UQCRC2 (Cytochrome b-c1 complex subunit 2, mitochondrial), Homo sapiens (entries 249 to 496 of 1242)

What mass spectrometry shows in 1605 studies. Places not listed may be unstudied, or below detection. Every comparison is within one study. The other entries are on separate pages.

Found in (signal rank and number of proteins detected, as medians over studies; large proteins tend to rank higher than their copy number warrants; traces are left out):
• QH cells  no. 320 of 3500 (1 study)
• VM-Cub-1 cells  no. 270 of 2400 (1 study)
• GAMG cells  no. 460 of 7000 (2 studies, 360 to 550)
• OCI-AML2 cells  no. 400 of 5200 (2 studies, 350 to 450)
• A549 cells (Homo sapiens with Influenza B virus)  no. 400 of 5300 (1 study)
• tubulointerstitium  no. 200 of 1300 (1 study)
• medulloblastoma tumor  no. 500 of 8300 (1 study)
• iPSC-derived endothelial cells  no. 450 of 6700 (1 study)
• pancreatic neuroendocrine neoplasm  no. 460 of 7000 (1 study)
• double-positive cells  no. 420 of 5800 (1 study)
• Caco-2 cells (Homo sapiens with Severe acute respiratory syndrome coronavirus 2)  no. 390 of 5100 (4 studies, 390 to 470)
• frontal cortex  no. 330 of 3500 (6 studies, 200 to 2200)
• HLE-B3 cells  no. 380 of 4600 (1 study)
• HSMM-C3 cells  no. 360 of 4100 (1 study)
• organotypic epidermis  no. 460 of 6700 (1 study)
• naive pluripotent stem cells  no. 370 of 4300 (1 study)
• iPSC-derived myoblasts  no. 420 of 5700 (1 study)
• mobilized peripheral blood CD34+ cells  no. 510 of 8300 (1 study)
• prostate cancer cells  no. 380 of 4500 (4 studies, 250 to 620)
• SUIT-2.028 cells  no. 240 of 1700 (1 study)
• duodenum  no. 210 of 1300 (2 studies, 140 to 270)
• oral squamous cell carcinoma  no. 380 of 4600 (1 study)
• monocyte-derived mature dendritic cells (Homo sapiens with Human alphaherpesvirus 1)  no. 350 of 3900 (1 study)
• prostate cancer organoids  no. 480 of 7100 (1 study)
• SK-N-BE(2) cells  no. 460 of 6600 (2 studies, 420 to 500)
• distal colon  no. 220 of 1600 (1 study)
• LNCaP cells  no. 400 of 5000 (8 studies, middle half 170 to 620)
• C3A cells  no. 330 of 3400 (1 study)
• anterior lens capsule  no. 420 of 5500 (1 study)
• 3D bone model  no. 330 of 3300 (1 study)
• naive B cells  no. 330 of 3300 (2 studies, 220 to 440)
• PNT1A cells  no. 420 of 5300 (1 study)
• telencephalic organoids  no. 440 of 5900 (1 study)
• skull bone marrow  no. 380 of 4300 (1 study)
• primary hepatocytes  no. 400 of 4900 (3 studies, 200 to 400)
• bone marrow  no. 360 of 3800 (2 studies, 280 to 440)
• HFE145 cells  no. 280 of 2400 (1 study)
• NCI-H2030 cells  no. 430 of 5600 (2 studies, 400 to 460)
• A431/CCKBR cells  no. 340 of 3500 (1 study)
• pancreatic tumor epithelium  no. 330 of 3200 (1 study)
• pancreatic duct-like organoids  no. 420 of 5200 (2 studies, 260 to 570)
• HBEC3-KT cells  no. 390 of 4600 (1 study)
• liver sinusoidal endothelial cells  no. 480 of 6800 (1 study)
• colorectal tumor  no. 370 of 4000 (5 studies, 200 to 750)
• A549 cells  no. 460 of 6200 (32 studies, middle half 320 to 580)
• pancreatic cancer cells  no. 460 of 6300 (3 studies, 260 to 600)
• cervical squamous cell carcinoma cells  no. 460 of 6300 (1 study)
• SK-BR-3 cells  no. 440 of 5600 (3 studies, 340 to 2300)
• visceral adipose tissue  no. 280 of 2300 (3 studies, 240 to 600)
• osteosarcoma cells  no. 490 of 7100 (1 study)
• SK-HEP-1 cells  no. 350 of 3600 (1 study)
• monocyte-derived mature dendritic cells  no. 370 of 3900 (1 study)
• SU-DIPGXIII cells  no. 300 of 2600 (1 study)
• brainstem organoids  no. 320 of 3000 (1 study)
• T24 cells  no. 450 of 5700 (3 studies, 180 to 670)
• KBM-7 cells  no. 510 of 7500 (1 study)
• Expi293F cells  no. 340 of 3400 (1 study)
• metastatic tumor  no. 270 of 2100 (1 study)
• intestinal epithelial cell monolayers  no. 440 of 5500 (1 study)
• A1847 cells  no. 400 of 4400 (1 study)
• urothelial tumoroids  no. 370 of 3800 (1 study)
• Ramos cells  no. 400 of 4500 (5 studies, 340 to 1000)
• induced neurons  no. 460 of 5900 (5 studies, 420 to 1400)
• CD4+ T cells  no. 430 of 5200 (4 studies, 240 to 830)
• epithelial cells  no. 320 of 2900 (1 study)
• LUHMES cells  no. 420 of 4700 (2 studies, 300 to 530)
• peripheral blood mononuclear cells  no. 470 of 5900 (5 studies, 220 to 560)
• NB4 cells  no. 430 of 4900 (2 studies, 300 to 550)
• BT-20 cells  no. 470 of 6000 (2 studies, 300 to 640)
• MCF7 cells  no. 400 of 4200 (36 studies, middle half 280 to 600)
• T47D cells  no. 400 of 4300 (8 studies, middle half 280 to 510)
• SET-2 cells  no. 470 of 5900 (1 study)
• iPSC-derived macrophages  no. 410 of 4500 (4 studies, 210 to 600)
• iPSC-derived skeletal muscle cells  no. 210 of 1200 (1 study)
• Huh7 cells  no. 510 of 6900 (13 studies, middle half 360 to 700)
• SK-MEL-147 cells  no. 550 of 8000 (1 study)
• N/TERT keratinocytes  no. 420 of 4700 (1 study)
• monocyte-derived macrophages  no. 380 of 3900 (10 studies, middle half 350 to 460)
• Huh7 cells (Homo sapiens with Severe acute respiratory syndrome coronavirus 2)  no. 470 of 5900 (2 studies, 400 to 540)
• THP-1 cells  no. 410 of 4400 (20 studies, middle half 360 to 500)
• SK-N-SH cells (Homo sapiens with Japanese encephalitis virus)  no. 350 of 3200 (1 study)
• pancreatic tumor  no. 440 of 5100 (4 studies, 320 to 610)
• Purkinje cells  no. 360 of 3400 (1 study)
• pelvis bone marrow  no. 460 of 5500 (1 study)
• MCF7 and T47D cells  no. 540 of 7400 (1 study)
• LNCaP AI cells  no. 510 of 6700 (1 study)
• cancer cell lines  no. 520 of 6900 (2 studies, 390 to 660)
• hTERT-BJ-5ta fibroblasts  no. 300 of 2300 (1 study)
• NCI-H1975 cells  no. 470 of 5500 (2 studies, 370 to 570)
• DKFZ-BT40 cells  no. 480 of 5600 (1 study)
• skeletal muscle myotubes  no. 370 of 3400 (2 studies, 360 to 390)
• lung tumor  no. 440 of 4700 (5 studies, 300 to 650)
• OCI-AML3 cells  no. 420 of 4300 (3 studies, 320 to 930)
• HCT116 cells  no. 460 of 5100 (34 studies, middle half 350 to 680)
• hCMEC/D3 cells  no. 470 of 5500 (2 studies, 290 to 660)
• esophagus  no. 340 of 2800 (6 studies, 210 to 780)
• U2OS cells  no. 440 of 4800 (20 studies, middle half 340 to 890)
• MCF10A cells  no. 370 of 3400 (11 studies, middle half 260 to 430)
• KYSE-270 cells  no. 580 of 8300 (1 study)
• urothelial tumor cells  no. 390 of 3700 (1 study)
• Flp-In T-REx 293 cells  no. 590 of 8300 (1 study)
• NCI-H838 cells  no. 360 of 3100 (1 study)
• lentoid bodies  no. 600 of 8700 (1 study)
• colon submucosa/wall  no. 360 of 3000 (1 study)
• dermal lymphatic endothelial cells  no. 440 of 4600 (1 study)
• bronchial epithelial cells (Homo sapiens with Severe acute respiratory syndrome coronavirus 2)  no. 470 of 5400 (1 study)
• tumor  no. 510 of 6200 (1 study)
• UT-7 cells  no. 500 of 5900 (1 study)
• cardiac microtissue  no. 370 of 3300 (1 study)
• bronchial epithelial cells (Homo sapiens with Severe acute respiratory syndrome-related coronavirus)  no. 480 of 5400 (1 study)
• THP-1 macrophages (Homo sapiens with Vaccinia virus)  no. 550 of 7200 (1 study)
• SiHa cells (Homo sapiens with Human papillomavirus type 16)  no. 410 of 3900 (1 study)
• HEK293T cells  no. 470 of 5200 (47 studies, middle half 360 to 660)
• exocrine pancreas parenchyma  no. 320 of 2500 (1 study)
• cultured breast cell line  no. 550 of 6900 (1 study)
• SK-N-SH cells (Homo sapiens with Severe acute respiratory syndrome coronavirus 2)  no. 450 of 4600 (1 study)
• meningioma  no. 260 of 1600 (2 studies, 210 to 310)
• SW1710 cells  no. 330 of 2500 (1 study)
• articular cartilage  no. 410 of 3800 (2 studies, 370 to 440)
• A431 cells  no. 520 of 6200 (4 studies, 360 to 580)
• liver microtissues  no. 240 of 1300 (1 study)
• HEK293T cells (Homo sapiens with Severe acute respiratory syndrome coronavirus 2)  no. 480 of 5200 (1 study)
• HFF-1 cells (Homo sapiens with Human betaherpesvirus 5)  no. 470 of 5100 (1 study)
• THP-1 cells (Homo sapiens with Mycobacterium marinum)  no. 360 of 3100 (1 study)
• dorsolateral prefrontal cortex  no. 350 of 2800 (1 study)
• OE33 cells  no. 450 of 4600 (2 studies, 320 to 580)
• cholangiocytes  no. 570 of 7500 (1 study)
• breast  no. 430 of 4200 (4 studies, 260 to 1300)
• RD cells  no. 590 of 7700 (2 studies, 480 to 700)
• differentiated neurons  no. 380 of 3200 (1 study)
• RKO cells  no. 500 of 5600 (8 studies, middle half 430 to 590)
• brain organoids (Homo sapiens with Oropouche virus)  no. 480 of 5200 (1 study)
• MEG-01 cells  no. 570 of 7300 (2 studies, 350 to 790)
• Huh1 cells  no. 510 of 5900 (2 studies, 470 to 560)
• 1321N1 cells  no. 700 of 11000 (1 study)
• DLD-1 cells  no. 440 of 4200 (8 studies, middle half 420 to 520)
• KCNR cells  no. 630 of 8700 (1 study)
• tumor-associated macrophages  no. 460 of 4700 (2 studies, 260 to 670)
• cortical organoids  no. 470 of 4800 (5 studies, 260 to 740)
• temporal cortex  no. 470 of 4800 (2 studies, 140 to 800)
• iPSC-derived podocytes  no. 400 of 3400 (1 study)
• A2780 cells  no. 530 of 6100 (4 studies, 270 to 1100)
• Mono-Mac-6 cells  no. 530 of 6000 (1 study)
• AML cells  no. 520 of 5800 (4 studies, 99 to 1400)
• iPSC-derived neuronal cells  no. 600 of 7600 (1 study)
• synovial membrane  no. 570 of 7000 (1 study)
• HT-29 cells  no. 580 of 7100 (6 studies, 450 to 970)
• monocyte-derived dendritic cells  no. 320 of 2100 (1 study)
• Burkitt lymphoma tumor  no. 480 of 4900 (1 study)
• SK-N-SH cells (Homo sapiens with West Nile virus)  no. 390 of 3200 (1 study)
• bone marrow stromal stem cells  no. 420 of 3700 (1 study)
• OECM-1 cells  no. 560 of 6700 (1 study)
• bone marrow reticulocytes  no. 290 of 1700 (1 study)
• Mast97 cells  no. 640 of 8700 (1 study)
• monocyte-derived mature dendritic cells (Homo sapiens with Human alphaherpesvirus 2)  no. 430 of 3900 (1 study)
• UM-UC-3 cells  no. 440 of 4100 (2 studies, 190 to 700)
• HL-60 cells  no. 470 of 4600 (6 studies, 130 to 710)
• HSC-6 cells  no. 390 of 3200 (1 study)
• LS174T cells  no. 480 of 4700 (2 studies, 400 to 550)
• H460 cells  no. 480 of 4800 (2 studies, 380 to 590)
• skin-derived mast cells  no. 450 of 4100 (1 study)
• breast tumor  no. 400 of 3200 (9 studies, middle half 230 to 580)
• embryonic stem cells  no. 590 of 7100 (6 studies, 210 to 1800)
• BT40 cells  no. 480 of 4600 (1 study)
• PL-21 cells  no. 540 of 5700 (1 study)
• placental villi  no. 400 of 3200 (1 study)
• alveolar type 2 epithelial cells  no. 360 of 2600 (1 study)
• endothelial colony forming cells  no. 650 of 8300 (1 study)
• HaCaT cells  no. 400 of 3200 (8 studies, middle half 210 to 530)
• OKF6/TERT1 cells  no. 460 of 4100 (1 study)
• SUM159PT cells  no. 530 of 5600 (6 studies, 270 to 1300)
• A673 cells  no. 550 of 5900 (2 studies, 530 to 560)
• placental villi (Homo sapiens with Zika virus)  no. 400 of 3200 (1 study)
• diffuse intrinsic pontine glioma cells  no. 360 of 2600 (1 study)
• urinary bladder  no. 400 of 3100 (2 studies, 390 to 400)
• HEK293A cells  no. 470 of 4400 (1 study)
• subcutaneous adipose tissue  no. 400 of 3100 (4 studies, 100 to 580)
• limbal epithelial stem cells  no. 460 of 4100 (1 study)
• KM12 cells  no. 530 of 5500 (2 studies, 310 to 750)
• induced pluripotent stem cells  no. 600 of 7000 (20 studies, middle half 430 to 730)
• JHOC-5 cells  no. 600 of 6900 (2 studies, 510 to 690)
• U251 cells  no. 540 of 5400 (3 studies, 520 to 710)
• SU.86.86 cells  no. 650 of 7900 (1 study)
• MM6 cells  no. 560 of 5900 (1 study)
• AC16 cells (Homo sapiens with Severe acute respiratory syndrome coronavirus 2)  no. 480 of 4400 (1 study)
• mature monocyte-derived dendritic cells (Homo sapiens with human herpesvirus 2)  no. 450 of 3800 (1 study)
• OVCAR-8 cells  no. 570 of 6000 (3 studies, 330 to 1100)
• NBL-S cells  no. 460 of 3900 (1 study)
• Caco-2 cells  no. 490 of 4500 (7 studies, 380 to 3800)
• white matter  no. 330 of 2000 (6 studies, 190 to 440)
• frontal lobe  no. 400 of 3000 (1 study)
• ERα-CALUX cells  no. 510 of 4700 (1 study)
• hepatic progenitor cells  no. 430 of 3400 (1 study)
• A549-hACE2 cells  no. 610 of 6700 (1 study)
• CD34+ bone marrow cells  no. 480 of 4100 (1 study)
• gingiva  no. 280 of 1400 (1 study)
• H292 cells  no. 310 of 1700 (1 study)
• K562 cells  no. 570 of 5900 (24 studies, middle half 450 to 750)
• thoracic aorta  no. 620 of 6800 (1 study)
• GP2d cells  no. 590 of 6200 (1 study)
• melanoma  no. 640 of 7300 (3 studies, 600 to 3700)
• NT2 cells  no. 590 of 6100 (2 studies, 500 to 670)
• MAST109 cells  no. 710 of 8700 (1 study)
• intermediate monocytes  no. 490 of 4100 (1 study)
• RPMI-8226 cells  no. 530 of 4900 (3 studies, 360 to 700)
• SCC-25 cells  no. 430 of 3300 (1 study)
• A549 cells (Homo sapiens with Severe acute respiratory syndrome coronavirus 2)  no. 480 of 4100 (4 studies, 290 to 660)
• LNCaP-abl cells  no. 330 of 1900 (1 study)
• NCI-H1568 cells  no. 640 of 7200 (1 study)
• EA.hy926 cells  no. 680 of 7900 (2 studies, 600 to 750)
• Hs 578T cells  no. 580 of 5800 (1 study)
• CD4+ CAR-T cells  no. 550 of 5100 (1 study)
• Huh7 xenograft tumor (Homo sapiens with Mus musculus)  no. 510 of 4400 (1 study)
• HK-2 cells (Homo sapiens with Severe acute respiratory syndrome coronavirus 2)  no. 500 of 4300 (1 study)
• iPSC-derived cortical neurons  no. 570 of 5500 (2 studies, 410 to 720)
• glioma stem cells  no. 640 of 7000 (3 studies, 200 to 750)
• H1299 cells  no. 660 of 7300 (3 studies, 550 to 710)
• internal thoracic artery endothelial cells  no. 420 of 3000 (1 study)
• PC-3 cells  no. 590 of 5800 (10 studies, middle half 500 to 780)
• RS4;11 cells  no. 590 of 5800 (1 study)
• pancreas  no. 470 of 3600 (6 studies, 240 to 1100)
• monocytes  no. 420 of 2900 (4 studies, 100 to 540)
• HEK293 cells  no. 590 of 5700 (50 studies, middle half 450 to 940)
• SaOS-2 cells  no. 570 of 5400 (2 studies, 360 to 790)
• RERF-LC-KJ cells  no. 450 of 3300 (1 study)
• BPH1 cells  no. 310 of 1600 (1 study)
• MKL-1 cells (Homo sapiens with Merkel cell polyomavirus)  no. 490 of 3900 (1 study)
• MM.1S cells  no. 590 of 5600 (8 studies, middle half 540 to 1100)
• NCI-H292 cells  no. 360 of 2000 (1 study)
• induced regulatory T cells  no. 470 of 3500 (1 study)
• dermal fibroblasts  no. 580 of 5300 (10 studies, middle half 500 to 970)
• hepatic stellate cells  no. 640 of 6400 (1 study)
• SNU-C5 cells (Homo sapiens with Escherichia coli)  no. 760 of 9100 (1 study)
• A549-hACE2 cells (Homo sapiens with Severe acute respiratory syndrome coronavirus 2)  no. 660 of 6700 (1 study)
• cortical plate  no. 410 of 2600 (1 study)
• CD4+CCR6+ T cells  no. 570 of 5000 (1 study)
• tonsil  no. 480 of 3600 (2 studies, 440 to 530)
• IGROV1 cells  no. 580 of 5200 (1 study)
• Hep3B2.1-7 cells  no. 660 of 6600 (1 study)
• HPAF-II cells  no. 420 of 2700 (3 studies, 340 to 460)
• WM-266-4 cells  no. 400 of 2500 (1 study)
• SK-N-BE(2)-C cells  no. 560 of 4700 (1 study)
• platelets  no. 450 of 3100 (7 studies, 43 to 580)
• Hs 766T cells  no. 400 of 2400 (2 studies, 240 to 550)
• hematopoietic stem cells  no. 480 of 3500 (1 study)
• CD3+ T cells  no. 460 of 3100 (1 study)
• THP-1 macrophages  no. 560 of 4800 (9 studies, middle half 420 to 700)
• blastocyst  no. 620 of 5800 (1 study)